60 kDa poly(U)-binding-splicing factor (PUF60) in Canis lupus

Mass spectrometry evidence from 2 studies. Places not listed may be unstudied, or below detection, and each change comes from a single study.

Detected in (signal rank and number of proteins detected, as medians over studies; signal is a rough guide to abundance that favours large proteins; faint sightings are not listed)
SI-6 cells (Canis lupus familiaris with Influenza A virus)  rank 560 of 1300 (1 study)
MDCK cells (Canis lupus familiaris with Influenza A virus)  rank 560 of 1300 (1 study)
endothelial colony-forming cells  rank 1800 of 7200 (1 study)